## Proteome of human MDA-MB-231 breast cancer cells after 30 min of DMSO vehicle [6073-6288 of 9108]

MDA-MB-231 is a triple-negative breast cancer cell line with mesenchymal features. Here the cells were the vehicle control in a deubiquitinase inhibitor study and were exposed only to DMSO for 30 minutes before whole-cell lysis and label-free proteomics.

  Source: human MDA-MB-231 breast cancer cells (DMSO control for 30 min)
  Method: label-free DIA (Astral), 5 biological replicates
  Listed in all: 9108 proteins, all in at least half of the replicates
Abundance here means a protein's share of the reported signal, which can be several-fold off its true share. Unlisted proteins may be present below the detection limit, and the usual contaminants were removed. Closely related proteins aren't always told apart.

NECTIN3 (Nectin-3) [Q9NQS3]: 6.2 ppm; UVRAG (UV radiation resistance-associated gene protein) [Q9P2Y5]: 6.2 ppm; NFKBIA (NF-kappa-B inhibitor alpha) [P25963]: 6.2 ppm; SIK3 (Serine/threonine-protein kinase SIK3) [Q9Y2K2]: 6.2 ppm; BRIP1 (Fanconi anemia group J protein) [Q9BX63]: 6.2 ppm; SNIP1 (Smad nuclear-interacting protein 1) [Q8TAD8]: 6.2 ppm; TMEM9 (Proton-transporting V-type ATPase complex assembly regulator TMEM9) [Q9P0T7]: 6.2 ppm; MEGF9 (Multiple epidermal growth factor-like domains protein 9) [Q9H1U4]: 6.2 ppm; HOOK2 (Protein Hook homolog 2) [Q96ED9]: 6.2 ppm; RCAN1 (Calcipressin-1) [P53805]: 6.2 ppm; GRAMD1C (Protein Aster-C) [Q8IYS0]: 6.2 ppm; MIB2 (E3 ubiquitin-protein ligase MIB2) [Q96AX9]: 6.2 ppm; ZNF644 (Zinc finger protein 644) [Q9H582]: 6.2 ppm; MAP4K2 (Mitogen-activated protein kinase kinase kinase kinase 2) [Q12851]: 6.2 ppm; SLC25A25 (Mitochondrial adenyl nucleotide antiporter SLC25A25) [Q6KCM7]: 6.2 ppm; POLG2 (DNA polymerase subunit gamma-2) [Q9UHN1]: 6.2 ppm; SLC35B1 (Solute carrier family 35 member B1) [P78383]: 6.2 ppm; INPP4A (Inositol polyphosphate-4-phosphatase type I A) [Q96PE3]: 6.2 ppm; UBR3 (E3 ubiquitin-protein ligase UBR3) [Q6ZT12]: 6.2 ppm; LPCAT4 (Lysophospholipid acyltransferase LPCAT4) [Q643R3]: 6.1 ppm; F2R (Proteinase-activated receptor 1) [P25116]: 6.1 ppm.
G6PC3 (Glucose-6-phosphatase 3) [Q9BUM1]: 6.1 ppm; RCCD1 (RCC1 domain-containing protein 1) [A6NED2]: 6.1 ppm; ACTR6 (Actin-related protein 6) [Q9GZN1]: 6.1 ppm; MEF2D (Myocyte-specific enhancer factor 2D) [Q14814]: 6.1 ppm; EP400 (E1A-binding protein p400) [Q96L91]: 6.1 ppm; ABHD4 ((Lyso)-N-acylphosphatidylethanolamine lipase) [Q8TB40]: 6.1 ppm; SHB (SH2 domain-containing adapter protein B) [Q15464]: 6.1 ppm; GATB (Glutamyl-tRNA(Gln) amidotransferase subunit B, mitochondrial) [O75879]: 6.1 ppm; C9orf40 (Uncharacterized protein C9orf40) [Q8IXQ3]: 6.1 ppm; RNF170 (E3 ubiquitin-protein ligase RNF170) [Q96K19]: 6.1 ppm; RREB1 (Ras-responsive element-binding protein 1) [Q92766]: 6.1 ppm; PRKD3 (Serine/threonine-protein kinase D3) [O94806]: 6.1 ppm; AGFG2 (Arf-GAP domain and FG repeat-containing protein 2) [O95081]: 6.1 ppm; EGFL7 (Epidermal growth factor-like protein 7) [Q9UHF1]: 6.1 ppm; RBM38 (RNA-binding protein 38) [Q9H0Z9]: 6.1 ppm; TADA2B (Transcriptional adapter 2-beta) [Q86TJ2]: 6.1 ppm; GSTCD (Glutathione S-transferase C-terminal domain-containing protein) [Q8NEC7]: 6.1 ppm; ARG2 (Arginase-2, mitochondrial) [P78540]: 6.1 ppm; PSEN2 (Presenilin-2) [P49810]: 6.1 ppm; ACD (Adrenocortical dysplasia protein homolog) [Q96AP0]: 6.1 ppm; FAS (Tumor necrosis factor receptor superfamily member 6) [P25445]: 6.1 ppm.
EARS2 (Nondiscriminating glutamyl-tRNA synthetase EARS2, mitochondrial) [Q5JPH6]: 6.1 ppm; TEX2 (Testis-expressed protein 2) [Q8IWB9]: 6.1 ppm; SEC22A (Vesicle-trafficking protein SEC22a) [Q96IW7]: 6.1 ppm; OBSL1 (Obscurin-like protein 1) [O75147]: 6.1 ppm; UCK1 (Uridine-cytidine kinase 1) [Q9HA47]: 6.1 ppm; METTL1 (tRNA (guanine-N(7)-)-methyltransferase) [Q9UBP6]: 6.1 ppm; MUC1 (Mucin-1) [P15941]: 6.1 ppm; RGS3 (Regulator of G-protein signaling 3) [P49796]: 6.1 ppm; TRMT61B (tRNA (adenine(58)-N(1))-methyltransferase, mitochondrial) [Q9BVS5]: 6.1 ppm; DNAJC6 (Auxilin) [O75061]: 6.1 ppm; CEBPB (CCAAT/enhancer-binding protein beta) [P17676]: 6.1 ppm; PPIL2 (RING-type E3 ubiquitin-protein ligase PPIL2) [Q13356]: 6.1 ppm; RAP2A (Ras-related protein Rap-2a) [P10114]: 6.1 ppm; PLXNA3 (Plexin-A3) [P51805]: 6.1 ppm; FAM234A (Protein FAM234A) [Q9H0X4]: 6 ppm; SETD1A (Histone-lysine N-methyltransferase SETD1A) [O15047]: 6 ppm; RP9 (Retinitis pigmentosa 9 protein) [Q8TA86]: 6 ppm; ZNF512B (Zinc finger protein 512B) [Q96KM6]: 6 ppm; AP1AR (AP-1 complex-associated regulatory protein) [Q63HQ0]: 6 ppm; MIS18BP1 (Mis18-binding protein 1) [Q6P0N0]: 6 ppm; NEK1 (Serine/threonine-protein kinase Nek1) [Q96PY6]: 6 ppm.
XPNPEP3 (Xaa-Pro aminopeptidase 3) [Q9NQH7]: 6 ppm; INTS15 (Integrator complex subunit 15) [Q96N11]: 6 ppm; ATG4B (Cysteine protease ATG4B) [Q9Y4P1]: 6 ppm; DTX2 (Probable E3 ubiquitin-protein ligase DTX2) [Q86UW9]: 6 ppm; AKT3 (RAC-gamma serine/threonine-protein kinase) [Q9Y243]: 6 ppm; CIB1 (Calcium and integrin-binding protein 1) [Q99828]: 6 ppm; WDR54 (WD repeat-containing protein 54) [Q9H977]: 6 ppm; WDR37 (WD repeat-containing protein 37) [Q9Y2I8]: 6 ppm; HERPUD1 (Homocysteine-responsive endoplasmic reticulum-resident ubiquitin-like domain member 1 protein) [Q15011]: 6 ppm; TFPI2 (Tissue factor pathway inhibitor 2) [P48307]: 6 ppm; FAT4 (Protocadherin Fat 4) [Q6V0I7]: 6 ppm; PTGES (Prostaglandin E synthase) [O14684]: 6 ppm; L2HGDH (L-2-hydroxyglutarate dehydrogenase, mitochondrial) [Q9H9P8]: 6 ppm; SLC39A8 (Metal cation symporter ZIP8) [Q9C0K1]: 6 ppm; FILIP1 (Filamin-A-interacting protein 1) [Q7Z7B0]: 6 ppm; CEP76 (Centrosomal protein of 76 kDa) [Q8TAP6]: 6 ppm; CIR1 (Corepressor interacting with RBPJ 1) [Q86X95]: 6 ppm; NEPRO (Nucleolus and neural progenitor protein) [Q6NW34]: 5.9 ppm; CHPF2 (Chondroitin sulfate glucuronyltransferase) [Q9P2E5]: 5.9 ppm; HYCC1 (Hyccin) [Q9BYI3]: 5.9 ppm; STK11IP (Serine/threonine-protein kinase 11-interacting protein) [Q8N1F8]: 5.9 ppm.
GNA15 (Guanine nucleotide-binding protein subunit alpha-15) [P30679]: 5.9 ppm; GPSM2 (G-protein-signaling modulator 2) [P81274]: 5.9 ppm; FASTKD3 (FAST kinase domain-containing protein 3, mitochondrial) [Q14CZ7]: 5.9 ppm; FAIM (Fas apoptotic inhibitory molecule 1) [Q9NVQ4]: 5.9 ppm; GCAT (2-amino-3-ketobutyrate coenzyme A ligase, mitochondrial) [O75600]: 5.9 ppm; AUH (Methylglutaconyl-CoA hydratase, mitochondrial) [Q13825]: 5.9 ppm; PLEKHA6 (Pleckstrin homology domain-containing family A member 6) [Q9Y2H5]: 5.9 ppm; ZCCHC9 (Zinc finger CCHC domain-containing protein 9) [Q8N567]: 5.9 ppm; MARS2 (Methionine--tRNA ligase, mitochondrial) [Q96GW9]: 5.9 ppm; LCOR (Ligand-dependent corepressor) [Q96JN0]: 5.9 ppm; GMIP (GEM-interacting protein) [Q9P107]: 5.9 ppm; TDP1 (Tyrosyl-DNA phosphodiesterase 1) [Q9NUW8]: 5.9 ppm; PKD2 (Polycystin-2) [Q13563]: 5.9 ppm; ASB6 (Ankyrin repeat and SOCS box protein 6) [Q9NWX5]: 5.9 ppm; IRAK4 (Interleukin-1 receptor-associated kinase 4) [Q9NWZ3]: 5.9 ppm; STRIP2 (Striatin-interacting protein 2) [Q9ULQ0]: 5.9 ppm; MID1IP1 (Mid1-interacting protein 1) [Q9NPA3]: 5.9 ppm; TYW3 (tRNA wybutosine-synthesizing protein 3 homolog) [Q6IPR3]: 5.9 ppm; NBEA (Neurobeachin) [Q8NFP9]: 5.9 ppm; TIMM10B (Mitochondrial import inner membrane translocase subunit Tim10 B) [Q9Y5J6]: 5.9 ppm; POLR2M (DNA-directed RNA polymerase II subunit GRINL1A) [P0CAP2]: 5.9 ppm.
WDR73 (Integrator complex assembly factor WDR73) [Q6P4I2]: 5.9 ppm; SUOX (Sulfite oxidase, mitochondrial) [P51687]: 5.9 ppm; QSER1 (Glutamine and serine-rich protein 1) [Q2KHR3]: 5.9 ppm; FAM133B (Protein FAM133B) [Q5BKY9]: 5.9 ppm; GFM2 (Ribosome-releasing factor 2, mitochondrial) [Q969S9]: 5.9 ppm; USP34 (Ubiquitin carboxyl-terminal hydrolase 34) [Q70CQ2]: 5.9 ppm; MRPL42 (Large ribosomal subunit protein mL42) [Q9Y6G3]: 5.9 ppm; RAD51 (DNA repair protein RAD51 homolog 1) [Q06609]: 5.8 ppm; HCLS1 (Hematopoietic lineage cell-specific protein) [P14317]: 5.8 ppm; PMS1 (PMS1 protein homolog 1) [P54277]: 5.8 ppm; HSPB8 (Heat shock protein beta-8) [Q9UJY1]: 5.8 ppm; CTSF (Cathepsin F) [Q9UBX1]: 5.8 ppm; SS18L1 (Calcium-responsive transactivator) [O75177]: 5.8 ppm; CSPG4 (Chondroitin sulfate proteoglycan 4) [Q6UVK1]: 5.8 ppm; PIAS2 (E3 SUMO-protein ligase PIAS2) [O75928]: 5.8 ppm; ABL2 (Tyrosine-protein kinase ABL2) [P42684]: 5.8 ppm; SLF2 (SMC5-SMC6 complex localization factor protein 2) [Q8IX21]: 5.8 ppm; WWC3 (Protein WWC3) [Q9ULE0]: 5.8 ppm; SPNS1 (Protein spinster homolog 1) [Q9H2V7]: 5.8 ppm; DAAM1 (Disheveled-associated activator of morphogenesis 1) [Q9Y4D1]: 5.8 ppm; HACD2 (Very-long-chain (3R)-3-hydroxyacyl-CoA dehydratase 2) [Q6Y1H2]: 5.8 ppm.
C1orf52 (UPF0690 protein C1orf52) [Q8N6N3]: 5.8 ppm; ALKBH8 (tRNA (carboxymethyluridine(34)-5-O)-methyltransferase ALKBH8) [Q96BT7]: 5.8 ppm; MMS22L (Protein MMS22-like) [Q6ZRQ5]: 5.8 ppm; FAM83D (Protein FAM83D) [Q9H4H8]: 5.8 ppm; SASS6 (Spindle assembly abnormal protein 6 homolog) [Q6UVJ0]: 5.8 ppm; TPST2 (Protein-tyrosine sulfotransferase 2) [O60704]: 5.8 ppm; APC (Adenomatous polyposis coli protein) [P25054]: 5.8 ppm; HPSE (Heparanase) [Q9Y251]: 5.8 ppm; ARAP3 (Arf-GAP with Rho-GAP domain, ANK repeat and PH domain-containing protein 3) [Q8WWN8]: 5.8 ppm; ASAP3 (Arf-GAP with SH3 domain, ANK repeat and PH domain-containing protein 3) [Q8TDY4]: 5.8 ppm; TAF2 (Transcription initiation factor TFIID subunit 2) [Q6P1X5]: 5.8 ppm; ICOSLG (ICOS ligand) [O75144]: 5.7 ppm; DOT1L (Histone-lysine N-methyltransferase, H3 lysine-79 specific) [Q8TEK3]: 5.7 ppm; FIRRM (FIGNL1-interacting regulator of recombination and mitosis) [Q9NSG2]: 5.7 ppm; CNNM3 (Metal transporter CNNM3) [Q8NE01]: 5.7 ppm; ATF7IP (Activating transcription factor 7-interacting protein 1) [Q6VMQ6]: 5.7 ppm; SMC5 (Structural maintenance of chromosomes protein 5) [Q8IY18]: 5.7 ppm; TAB2 (TGF-beta-activated kinase 1 and MAP3K7-binding protein 2) [Q9NYJ8]: 5.7 ppm; MIGA2 (Mitoguardin 2) [Q7L4E1]: 5.7 ppm; TANGO6 (Transport and Golgi organization protein 6 homolog) [Q9C0B7]: 5.7 ppm; BACH1 (Transcription regulator protein BACH1) [O14867]: 5.7 ppm.
VARS2 (Valine--tRNA ligase, mitochondrial) [Q5ST30]: 5.7 ppm; PRSS8 (Prostasin) [Q16651]: 5.7 ppm; BCLAF3 (BCLAF1 and THRAP3 family member 3) [A2AJT9]: 5.7 ppm; ELK1 (ETS domain-containing protein Elk-1) [P19419]: 5.7 ppm; SRCAP (Helicase SRCAP) [Q6ZRS2]: 5.7 ppm; DNAJB9 (DnaJ homolog subfamily B member 9) [Q9UBS3]: 5.7 ppm; CCDC127 (Coiled-coil domain-containing protein 127) [Q96BQ5]: 5.7 ppm; TBPL1 (TATA box-binding protein-like 1) [P62380]: 5.7 ppm; TLR3 (Toll-like receptor 3) [O15455]: 5.7 ppm; SPEN (Msx2-interacting protein) [Q96T58]: 5.7 ppm; KANK1 (KN motif and ankyrin repeat domain-containing protein 1) [Q14678]: 5.7 ppm; TANK (TRAF family member-associated NF-kappa-B activator) [Q92844]: 5.7 ppm; RYBP (RING1 and YY1-binding protein) [Q8N488]: 5.7 ppm; FXYD5 (FXYD domain-containing ion transport regulator 5) [Q96DB9]: 5.7 ppm; PMS2 (Mismatch repair endonuclease PMS2) [P54278]: 5.7 ppm; ATP13A3 (Polyamine-transporting ATPase 13A3) [Q9H7F0]: 5.7 ppm; ATP9B (Probable phospholipid-transporting ATPase IIB) [O43861]: 5.7 ppm; KBTBD2 (Kelch repeat and BTB domain-containing protein 2) [Q8IY47]: 5.7 ppm; CWF19L2 (CWF19-like protein 2) [Q2TBE0]: 5.7 ppm; TAB3 (TGF-beta-activated kinase 1 and MAP3K7-binding protein 3) [Q8N5C8]: 5.7 ppm; TCEA3 (Transcription elongation factor A protein 3) [O75764]: 5.7 ppm.
PEX16 (Peroxisomal membrane protein PEX16) [Q9Y5Y5]: 5.7 ppm; B4GALT5 (Beta-1,4-galactosyltransferase 5) [O43286]: 5.7 ppm; MINDY4 (Probable ubiquitin carboxyl-terminal hydrolase MINDY-4) [Q4G0A6]: 5.7 ppm; SIDT2 (SID1 transmembrane family member 2) [Q8NBJ9]: 5.7 ppm; VPS13B (Intermembrane lipid transfer protein VPS13B) [Q7Z7G8]: 5.7 ppm; DMXL1 (DmX-like protein 1) [Q9Y485]: 5.6 ppm; SPATS2 (Spermatogenesis-associated serine-rich protein 2) [Q86XZ4]: 5.6 ppm; DPYSL3 (Dihydropyrimidinase-related protein 3) [Q14195]: 5.6 ppm; RPS6KC1 (Ribosomal protein S6 kinase delta-1) [Q96S38]: 5.6 ppm; ARID4A (AT-rich interactive domain-containing protein 4A) [P29374]: 5.6 ppm; GPC6 (Glypican-6) [Q9Y625]: 5.6 ppm; SMPDL3B (Acid sphingomyelinase-like phosphodiesterase 3b) [Q92485]: 5.6 ppm; HPS5 (BLOC-2 complex member HPS5) [Q9UPZ3]: 5.6 ppm; TXNIP (Thioredoxin-interacting protein) [Q9H3M7]: 5.6 ppm; ARHGAP42 (Rho GTPase-activating protein 42) [A6NI28]: 5.6 ppm; TSKU (Tsukushi) [Q8WUA8]: 5.6 ppm; GPATCH1 (G patch domain-containing protein 1) [Q9BRR8]: 5.6 ppm; NSUN4 (5-cytosine rRNA methyltransferase NSUN4) [Q96CB9]: 5.6 ppm; CWC25 (Pre-mRNA-splicing factor CWC25 homolog) [Q9NXE8]: 5.6 ppm; MAP4K3 (Mitogen-activated protein kinase kinase kinase kinase 3) [Q8IVH8]: 5.6 ppm; ZFC3H1 (Zinc finger C3H1 domain-containing protein) [O60293]: 5.6 ppm.
FUT11 (GDP-fucose protein O-fucosyltransferase 4) [Q495W5]: 5.6 ppm; ZNRF2 (E3 ubiquitin-protein ligase ZNRF2) [Q8NHG8]: 5.6 ppm; MAP3K4 (Mitogen-activated protein kinase kinase kinase 4) [Q9Y6R4]: 5.6 ppm; RPP25 (Ribonuclease P protein subunit p25) [Q9BUL9]: 5.6 ppm; BORCS8 (BLOC-1-related complex subunit 8) [Q96FH0]: 5.6 ppm; CRADD (Death domain-containing protein CRADD) [P78560]: 5.6 ppm; STING1 (Stimulator of interferon genes protein) [Q86WV6]: 5.6 ppm; BRAF (Serine/threonine-protein kinase B-raf) [P15056]: 5.6 ppm; ABTB1 (Ankyrin repeat and BTB/POZ domain-containing protein 1) [Q969K4]: 5.6 ppm; COQ6 (Ubiquinone biosynthesis monooxygenase COQ6, mitochondrial) [Q9Y2Z9]: 5.6 ppm; DENND11 (DENN domain-containing protein 11) [A4D1U4]: 5.6 ppm; NCOA3 (Nuclear receptor coactivator 3) [Q9Y6Q9]: 5.6 ppm; PHF8 (Histone lysine demethylase PHF8) [Q9UPP1]: 5.6 ppm; KLHDC4 (Kelch domain-containing protein 4) [Q8TBB5]: 5.5 ppm; CACNA2D1 (Voltage-dependent calcium channel subunit alpha-2/delta-1) [P54289]: 5.5 ppm; RAD17 (Cell cycle checkpoint protein RAD17) [O75943]: 5.5 ppm; LDAH (Lipid droplet-associated hydrolase) [Q9H6V9]: 5.5 ppm; RHOBTB3 (Rho-related BTB domain-containing protein 3) [O94955]: 5.5 ppm; SFT2D3 (Vesicle transport protein SFT2C) [Q587I9]: 5.5 ppm; CTDSPL (CTD small phosphatase-like protein) [O15194]: 5.5 ppm; RUBCN (Run domain Beclin-1-interacting and cysteine-rich domain-containing protein) [Q92622]: 5.5 ppm.
CLEC16A (Protein CLEC16A) [Q2KHT3]: 5.5 ppm; CERCAM (Inactive glycosyltransferase 25 family member 3) [Q5T4B2]: 5.5 ppm; TTC33 (Tetratricopeptide repeat protein 33) [Q6PID6]: 5.5 ppm; MAML2 (Mastermind-like protein 2) [Q8IZL2]: 5.5 ppm; VLDLR (Very low-density lipoprotein receptor) [P98155]: 5.5 ppm; PAG1 (Phosphoprotein associated with glycosphingolipid-enriched microdomains 1) [Q9NWQ8]: 5.5 ppm.